Renbp – N-acylglucosamine 2-epimerase in Mus musculus

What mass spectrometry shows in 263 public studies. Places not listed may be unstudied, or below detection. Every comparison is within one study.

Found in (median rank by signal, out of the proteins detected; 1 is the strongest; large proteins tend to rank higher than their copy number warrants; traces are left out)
  GT1-7 cells	no. 220 of 3700 (1 study)
  cancer-associated fibroblasts	no. 330 of 5500 (1 study)
  cultured microglia	no. 520 of 7000 (1 study)
  bone marrow-derived macrophages (Mus musculus with Mycobacterium avium)	no. 440 of 2100 (1 study)
  N9 microglia	no. 760 of 6300 (1 study)
  microglia	no. 720 of 5600 (10 studies, middle half 640 to 920)
  BV-2 cells	no. 850 of 6000 (5 studies, 390 to 1000)
  alveolar macrophages	no. 700 of 4000 (1 study)
  lung tumor	no. 890 of 5500 (1 study)
  bone marrow-derived macrophages	no. 830 of 4300 (12 studies, middle half 630 to 940)
  liver endothelial cells	no. 810 of 4100 (1 study)
  preosteoclasts	no. 960 of 5600 (1 study)
  blastocyst	no. 890 of 4300 (4 studies, 370 to 1400)
  spinal cord macrophages	no. 1300 of 8400 (1 study)
  peritoneal mast cells	no. 1000 of 4700 (1 study)
  immortalized macrophages	no. 1100 of 4900 (1 study)
  reprogrammed hepatocytes	no. 980 of 3800 (1 study)
  liver sinusoidal endothelial cells	no. 1300 of 6500 (1 study)
  cortical astrocytes	no. 1300 of 6500 (1 study)
  gonadal white adipocytes	no. 1400 of 7600 (1 study)
  B16 cells	no. 1200 of 5600 (1 study)
  MIN6 cells	no. 1300 of 5600 (2 studies, 1100 to 1500)
  visceral adipose tissue	no. 1400 of 6300 (2 studies, 1300 to 1600)
  ovary	no. 1500 of 6900 (2 studies, 580 to 2400)
  type II pneumocytes	no. 730 of 1600 (1 study)
  cerebrospinal fluid	no. 990 of 2800 (1 study)
  NSC-34 cells	no. 1500 of 6300 (1 study)
  MH22a cells	no. 1500 of 6300 (1 study)
  peritoneal macrophages	no. 1600 of 6800 (1 study)
  subcutaneous adipose tissue	no. 1600 of 6200 (2 studies, 1300 to 1900)
  immortalized bone marrow-derived macrophages	no. 1300 of 3900 (4 studies, 1100 to 1600)
  nucleus pulposus	no. 1300 of 4300 (1 study)
  splenic red pulp macrophages	no. 1600 of 6400 (1 study)
  lymph node fibroblastic reticular cells	no. 1100 of 2800 (1 study)
  kidney	no. 1500 of 5100 (23 studies, middle half 1200 to 1800)
  C2C12 cells	no. 1600 of 6100 (2 studies, 1200 to 2100)
  testis	no. 1800 of 7200 (3 studies, 1600 to 4600)
  bone marrow-derived dendritic cells	no. 1200 of 2900 (2 studies, 880 to 1500)
  alveolar type 2 cells	no. 1400 of 3700 (1 study)
  Hoxb8-derived macrophages	no. 1600 of 5100 (2 studies, 1100 to 2200)
  morula	no. 1500 of 4300 (2 studies, 1400 to 1700)
  kidney cortex	no. 960 of 1700 (1 study)
  BMA3.1A7 cells	no. 1800 of 5500 (1 study)
  kidney tubules	no. 1800 of 6100 (2 studies, 1600 to 2000)
  RAW264.7 cells	no. 1700 of 5300 (3 studies, 1300 to 3000)
  mast cells	no. 1900 of 6600 (1 study)
  AML12 cells	no. 1500 of 4100 (3 studies, 1400 to 2000)
  podocytes	no. 2100 of 7400 (1 study)
  IMG microglial cells	no. 2200 of 7700 (2 studies, 2200 to 2300)
  blood myeloid cells	no. 2000 of 6000 (1 study)
  B16-F10 cells	no. 2300 of 7400 (1 study)
  granulosa cells	no. 1500 of 3200 (1 study)
  peripheral nerve	no. 1500 of 2900 (1 study)
  glomeruli	no. 2700 of 9700 (1 study)
  osteoclasts	no. 1600 of 3400 (1 study)
  kidney (Mus musculus with Mouse kidney parvovirus)	no. 1300 of 2100 (1 study)
  kidney glomerulus	no. 2700 of 8800 (1 study)
  glomerular endothelial cells	no. 1900 of 4000 (1 study)
  bone marrow-derived dendritic cells (Mus musculus with Murine coronavirus)	no. 1500 of 2600 (1 study)
  peritoneal exudate cells	no. 2100 of 4700 (1 study)
  lung	no. 2400 of 6300 (13 studies, middle half 2200 to 2800)
  spleen	no. 2700 of 7800 (8 studies, middle half 2300 to 3700)
  brown adipose tissue	no. 2700 of 7900 (1 study)
  macrophages	no. 2300 of 5500 (2 studies, 1700 to 2800)
  mesangial cells	no. 1800 of 3500 (1 study)
  epididymal white adipose tissue	no. 2700 of 6700 (2 studies, 1700 to 3600)
  embryonic stem cells	no. 2400 of 5500 (16 studies, middle half 1700 to 3100)
  glomerulus	no. 2400 of 5100 (4 studies, 1600 to 3500)
  J774A.1 cells	no. 2600 of 5900 (1 study)
  fibroblasts	no. 3000 of 7900 (1 study)
  embryonic fibroblasts	no. 2500 of 5500 (13 studies, middle half 2000 to 3400)
  C2C12 myotubes	no. 2000 of 3600 (1 study)
  3T3-L1 adipocytes	no. 1900 of 3000 (1 study)
  subcutaneous white adipose tissue	no. 2700 of 6100 (3 studies, 2600 to 3200)
  pluripotent stem cells	no. 3000 of 7000 (1 study)
  lung neutrophils	no. 2200 of 3800 (1 study)
  colon	no. 3400 of 8800 (3 studies, 3300 to 6600)
  pericytes	no. 2600 of 5000 (1 study)
  RAW264.7 cells (Mus musculus with Streptococcus suis)	no. 1900 of 2800 (1 study)
  cecum	no. 2400 of 4200 (1 study)
  sciatic nerve	no. 2900 of 6400 (5 studies, 1900 to 3800)
  bone marrow	no. 3200 of 7600 (2 studies, 2900 to 3500)
  cortical GFP-negative cells	no. 2300 of 3900 (2 studies, 2200 to 2500)
  Hoxb8-derived neutrophils	no. 2300 of 3900 (1 study)
  CLU177 cells	no. 2400 of 4100 (1 study)
  gonadal adipose tissue	no. 3100 of 6400 (1 study)
  Hepa 1-6 cells	no. 3000 of 6100 (2 studies, 2200 to 3900)
  tenocytes	no. 3100 of 6200 (1 study)
  lung fibroblasts	no. 3400 of 7100 (1 study)
  CGR8 cells	no. 3100 of 6000 (1 study)
  mammary xenograft tumor (Homo sapiens with Mus musculus)	no. 3700 of 8100 (1 study)
  Neuro-2a cells	no. 3500 of 7200 (2 studies, 3000 to 4100)
  retina	no. 3200 of 5900 (2 studies, 2500 to 3800)
  astrocytes	no. 3300 of 6200 (1 study)
  cerebral cortex	no. 3500 of 7000 (2 studies, 3400 to 3700)
  B cells	no. 3500 of 6800 (2 studies, 3200 to 3800)
  retinal progenitor cells	no. 3000 of 4700 (1 study)
  forebrain	no. 3800 of 7600 (1 study)
  cerebellum	no. 3400 of 6000 (2 studies, 3000 to 3800)
  thymus	no. 3900 of 7900 (2 studies, 3000 to 4800)
  neuroblastoma tumor	no. 4000 of 8200 (2 studies, 2200 to 5800)
  Ba/F3 cells	no. 3300 of 5700 (1 study)
  bone marrow inflammatory monocytes	no. 3700 of 6700 (1 study)
  liver	no. 3600 of 6400 (24 studies, middle half 2900 to 4000)
  AML cells	no. 3400 of 5600 (1 study)
  Hoxb8 progenitor cells	no. 3100 of 4800 (1 study)
  gastruloids	no. 3300 of 5000 (1 study)
  thalamus	no. 4400 of 8800 (1 study)
  aorta	no. 3300 of 4800 (1 study)
  ML-1 cells	no. 4000 of 7000 (1 study)
  hematopoietic progenitor cells	no. 3900 of 6600 (1 study)
  ileum	no. 3700 of 6100 (1 study)
  small intestine	no. 3500 of 5200 (1 study)
  right atrium	no. 3600 of 5500 (1 study)
  brain	no. 4200 of 7200 (6 studies, 3100 to 6100)
  nucleus accumbens	no. 3600 of 5400 (1 study)
  brain endothelial cells	no. 4000 of 6400 (2 studies, 3300 to 4600)
  posterior presomitic mesoderm	no. 4500 of 7800 (1 study)
  jejunum	no. 4500 of 7600 (2 studies, 2300 to 6700)
  somites	no. 4600 of 7800 (1 study)
  distal colon	no. 4100 of 6000 (1 study)
  cardiac outflow tract	no. 4200 of 6200 (1 study)
  large intestine	no. 4600 of 7300 (1 study)
  thoracic aorta	no. 4900 of 7900 (1 study)
  dorsal root ganglion	no. 5200 of 8800 (2 studies, 4600 to 5800)
  anterior presomitic mesoderm	no. 4900 of 7800 (1 study)
  adipose tissue	no. 4500 of 6500 (1 study)
  hippocampus	no. 5300 of 7800 (2 studies, 4800 to 5700)

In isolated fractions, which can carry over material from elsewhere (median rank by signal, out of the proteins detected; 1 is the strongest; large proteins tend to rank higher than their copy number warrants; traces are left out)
  MIN6 cells, culture medium	no. 150 of 1100 (1 study)
  cancer-associated fibroblasts, culture medium	no. 500 of 3400 (1 study)
  bone marrow-derived macrophages, culture medium	no. 330 of 1200 (1 study)
  gonadal white adipocytes, culture medium	no. 790 of 6900 (1 study)
  hepatic stellate cells, cytosol	no. 560 of 3100 (1 study)
  embryonic stem cells, chromatin	no. 1400 of 7900 (1 study)
  embryonic stem cells, nucleus	no. 1000 of 4200 (1 study)
  lung, extracellular vesicles	no. 990 of 3600 (1 study)
  MH-S cells, extracellular vesicles	no. 1100 of 4300 (1 study)
  bone marrow, cytoplasm	no. 2000 of 7300 (1 study)

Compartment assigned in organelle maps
  cytosol	E14TG2a cells

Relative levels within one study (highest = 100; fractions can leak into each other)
  glomerular endothelial cells 100, mesangial cells 87, podocytes 41
  kidney 100, liver 23, brain 22
  blastocyst 100, morula 70, late 2-cell embryo 42, 8-cell embryo 29, down to 4-cell embryo 13
  kidney 100, liver 30, brain 29
  kidney 100, lung 29, spleen 24, subcutaneous white adipose tissue 21, down to stomach 6
  sciatic nerve 100, dorsal root ganglion 43, dorsal spinal cord 31, paw skin 23

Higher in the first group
  3T3-L1 adipocytes differentiated in culture | Lactobacillus reuteri lysate vs untreated, day 8 of differentiation | 1.8× (n=4)
  mouse oocytes and preimplantation embryos | 8-cell embryo vs 4-cell embryo | 2.2× (n=3)
  splenic follicular B cells from mice, sorted and activated in culture with anti-IgM and IL-4 for 24 h | Myc knockout vs control | 2.3× (n=3)
  primary B cells from mouse lymph nodes | activated vs naive | 2.8× (n=3)
  B cells purified from lymph nodes of adult C57BL/6 mice | anti-CD40 (40 h) vs naive | 2× (n=3)
  B cells purified from lymph nodes of adult C57BL/6 mice | anti-CD40 + IL-4 (40 h) vs naive | 2.1× (n=3)
  B cells purified from lymph nodes of adult C57BL/6 mice | anti-IgM (40 h) vs naive | 3.1× (n=3)
  B cells purified from lymph nodes of adult C57BL/6 mice | anti-IgM + anti-CD40 (40 h) vs naive | 1.9× (n=3); this study has 2 more such comparisons
  blastocysts from C57BL/6J female x PWK/PhJ male mice, cultured in vitro from 8-cell embryos vs full-grown oocytes of C57BL/6J female mice | blastocyst vs full-grown oocyte | quantified only in Blastocyst (n=2)
  single pre-implantation mouse embryos | mTOR inhibitor (5 days) vs normal E4.5 | 3.2× (n=4)
  cytoplasmic fraction of bone marrow cells from INR leukemic mice co-cultured with bone marrow endothelial cells | Compound 27 Elovl1 inhibitor (5 days) vs vehicle | 2.8× (n=3)
  membrane fraction of bone marrow cells from INR leukemic mice co-cultured with bone marrow endothelial cells | Compound 27 Elovl1 inhibitor (7 days) vs vehicle | 2× (n=3)
  interscapular brown adipose tissue of mice | high-fat diet vs normal chow diet | 1.7× (n=4)
  distal colon of mice | treated vs untreated | 1.9× (n=8)
  46C mouse embryonic stem cells | 2i + LIF medium vs serum + LIF medium | 2.4× (n=2)
  mouse CCE embryonic stem cells | Lsd1 knockout vs wild type | 1.4× (n=4)
  epididymal visceral white adipose tissue of mice | 4 weeks high-fat diet then 4 weeks chow vs 8 weeks regular chow | 8.8× (n=5)
  medium conditioned for 24 h by gonadal white adipose tissue adipocytes from high-fat-diet-fed mice | medium from Atg7 knockout adipocytes vs medium from wild type adipocytes, both on high-fat diet | 2× (n=4)
  NP-40 soluble fraction of left ventricles of 14-17 week old mice | Rbm20 P635L knock-in vs wild type | 1.7× (n=6)
  NP-40 soluble fraction of left ventricles of 14-17 week old mice | Rbm20 R636Q knock-in vs wild type | 1.7× (n=6)
  neutrophils differentiated from mouse Hoxb8 cells for 4 days vs mouse Hoxb8 cell-derived progenitors, before differentiation | day 4 neutrophils vs day 0 progenitors, control cells | 1.8× (n=3)
  kidney of C57BL/6J mice | 4 weeks vs 1 week of age | 1.5× (n=10)
  liver of male C57BL/6 mice | CCl4 vs olive oil control | 1.3× (n=3)
  livers of adult female mice after 24 h fasting | hepatocyte Tsc1 knockout vs wild type | 3.8× (n=4)
  livers of adult female mice after 24 h fasting | hepatocyte Tsc1 knockout with RagA GTP vs wild type | 1.7× (n=4)
  cytoplasmic fraction of livers from 3-month-old C57BL/6 mice | hepatocyte-specific Atg7 knockout vs control | 2.4×
  liver of adult male CD2F1 mice | C26 tumour-bearing cachexia vs PBS control, both vehicle-treated | quantified only in cachexia vehicle (n=4)
  liver of adult male mice | fast food-mimicking diet vs low-fat diet, both at 22 °C for 24 weeks | 1.8× (n=6)
  quiescent primary lung fibroblasts from mice, grown to confluence in culture | 450 mOsm/l medium vs 350 mOsm/l control, both at 37 °C | 1.4× (n=2)
  cultured primary mouse mast cells | IgE, IL-4 and IL-33 vs untreated | 2.1× (n=4)
  mouse MIN6 pancreatic beta-cells | Tmed6 knockdown vs control | 1.6× (n=4)
  mouse oocytes and preimplantation embryos | morula vs 8-cell embryo | 2.2× (n=3)
  MutuDC dendritic cell line from mouse | CpG vs mock | 1.8× (n=3)
  MutuDC dendritic cell line from mouse | bafilomycin A1 vs mock | 2× (n=3)
  neural stem cells differentiated in culture from mouse E14 embryonic stem cells | Mettl9 knockout vs wild type | quantified only in Mettl9 KO (n=3)
  pancreas of mice | cerulein-induced acute pancreatitis vs sham | 2× (n=6)
  proximal colon of mice | treated vs untreated | 2.2× (n=8)
  serum-free conditioned medium of mouse RAW264.7 macrophage cells | DMXAA (4 h) vs DMSO | 1.6× (n=3)
  sorted male germ cells from mouse testis | early pachytene vs zygotene spermatocytes | 3.6× (n=3)
  spleen of C57BL/6J mice | 4 weeks vs 1 week of age | 1.6× (n=10)
  testis of 11-month-old male mice | human aromatase overexpression (AROM+) vs wild type | 4.4× (n=3)

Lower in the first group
  splenic CD23+ B cells from mice, purified and stimulated in vitro | TLR9 ligand added vs none, in wild-type B cells stimulated with anti-IgM and anti-CD40 | 3.3× (n=4)
  splenic CD23+ B cells from mice, purified and stimulated in vitro | TLR9 ligand added vs none, in Rock1 knockout B cells stimulated with anti-IgM and anti-CD40 | 3× (n=4)
  mouse C3H10T1/2 cells | Acly shRNA knockdown vs control | 2× (n=3)
  mouse embryonic fibroblasts and early iPSC colonies during reprogramming with Yamanaka factors | CYLD-deficient vs wild-type, day 4 of reprogramming | 2.9× (n=3)
  mouse embryonic fibroblasts and early iPSC colonies during reprogramming with Yamanaka factors | day 3 vs day 0 of reprogramming, wild-type | 2.2× (n=3)
  mouse embryonic fibroblasts and early iPSC colonies during reprogramming with Yamanaka factors | day 3 vs day 0 of reprogramming, CYLD-deficient | 1.6× (n=3)
  immortalized mouse embryonic fibroblasts | Clpp knockout vs control, both with non-targeting siRNA | 1.6× (n=3)
  mouse embryonic stem cells (E14TG2a) differentiated towards epiblast-like cells | 24 h of epiblast-like cell induction vs untreated | 2× (n=4)
  mouse embryonic stem cells (E14TG2a) differentiated towards epiblast-like cells | 48 h of epiblast-like cell induction vs untreated | 6.8× (n=4)
  mouse embryonic stem cells (E14TG2a) differentiated towards epiblast-like cells | 72 h of epiblast-like cell induction vs untreated | 12× (n=4)
  mouse E14Tg2a embryonic stem cells | serum/LIF steady state vs 2iL ground state | 4.7× (n=3)
  mouse E14Tg2a embryonic stem cells | epiblast-like stem cells (72 h) vs 2iL ground state | 12× (n=3)
  mouse E14Tg2a embryonic stem cells | 2iL to serum/LIF for 1 day vs 2iL | 1.8× (n=3)
  mouse E14Tg2a embryonic stem cells | 2iL to serum/LIF for 3 days vs 2iL | 11× (n=3); this study has 2 more such comparisons
  epiblast-like cells differentiated for 48 h from mouse J1 embryonic stem cells vs naive mouse J1 embryonic stem cells cultured in 2i/LIF | epiblast-like cells (48 h differentiation) vs naive embryonic stem cells, both wild type | 1.9× (n=3)
  mouse embryonic stem cell-derived gastruloids | 48 h vs 0 h | 2.6× (n=3)
  mouse embryonic stem cell-derived gastruloids | 120 h vs 0 h | 1.5× (n=3)
  immortalised bone marrow-derived macrophages (iBMDM) from mice, control sgRNA | LPS (12 h) vs untreated | 2.1× (n=4)
  immortalized mouse macrophages with CRISPR MARCKS knockout | LPS (6 h) vs untreated, in MARCKS knockout cells | 1.6× (n=3)
  immortalized mouse macrophages with CRISPR MARCKS knockout | LPS (24 h) vs untreated, in MARCKS knockout cells | 1.8× (n=3)
  kidney of adult mice | unilateral ureteral obstruction vs sham operation | 1.8× (n=5)
  liver of C57BL/6J mice | 4 weeks vs 1 week of age | 3× (n=10)
  liver of mice | high-fat diet vs low-fat diet | 1.5× (n=5)
  mouse MBEC4 brain microvascular endothelial cells | GCN2iB vs DMSO, in normal arginine medium | 1.6× (n=3)
  mouse RAW264.7 macrophage cell line | IFN-γ and LPS (24 h) vs untreated | 2.2× (n=3, technical repeats)
  sorted male germ cells from mouse testis | zygotene vs leptotene spermatocytes | 3.7× (n=3)
  subcutaneous white adipose tissue of male C57BL/6J mice | cold (5 °C) vs thermoneutral (30 °C), 3 weeks | 1.6× (n=5)

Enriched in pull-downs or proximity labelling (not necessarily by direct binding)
  immunoprecipitates from the cytoplasmic fraction of mouse B16 melanoma cells | anti-EZH2 pull-down vs IgG control | quantified only in EZH2 IP (n=3)
  streptavidin pull-downs of biotin-tetrazine clicked proteins from mouse DC2.4 dendritic cells | 10 µM sterculic acid vs vehicle, no LPS | 3.4× (n=3)
  streptavidin pull-downs of biotin-tetrazine clicked proteins from mouse DC2.4 dendritic cells | 10 µM sterculic acid vs vehicle, both after 100 ng/mL LPS for 24 h | 2× (n=3)
  anti-HA pull-downs from immortalized mouse embryonic fibroblasts | LysoTag lysosome IP vs mock IP, wild-type VPS35 | quantified only in WT lysosome IP (n=6)

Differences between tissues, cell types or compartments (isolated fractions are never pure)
  Mus musculus | kidney vs brain | 4.6× higher (n=2)
  Mus musculus | kidney vs brain | 3.4× higher (n=2)
  Mus musculus nuclear extract | kidney vs liver, ZT4 | 8.2× higher (n=3)
  Mus musculus nuclear extract | kidney vs liver, ZT7 | 9.8× higher (n=3)
  Mus musculus nuclear extract | kidney vs liver, ZT10 | 17× higher (n=3)
  Mus musculus nuclear extract | lung vs liver, ZT7 | 13× higher (n=3)
  Mus musculus | sorted mast cells vs total peritoneal exudate cells | 4.3× higher (n=6)
  Mus musculus | podocytes vs endothelial cells | 2.5× lower (n=5)
  heart tissue of mice | right atrium vs right ventricle | quantified only in right atrium (n=3)

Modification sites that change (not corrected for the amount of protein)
  S409 phosphorylation (P82343): mouse Ba/F3 pro-B cells expressing JAK2 | ruxolitinib and EPO vs EPO alone, wild-type JAK2 | 3.1× higher (n=4)
  S409 phosphorylation (P82343): mouse Ba/F3 pro-B cells expressing JAK2 V617F | Ybx1 shRNA knockdown vs non-targeting shRNA | 9.5× lower (n=4)
  S409 phosphorylation (P82343): mouse embryonic stem cells (E14TG2a) differentiated towards epiblast-like cells | 72 h of epiblast-like cell induction vs untreated | 5.1× lower (n=4)
  S418 phosphorylation (P82343): mouse Ba/F3 pro-B cells expressing JAK2 | ruxolitinib and EPO vs EPO alone, wild-type JAK2 | 2.6× lower (n=4)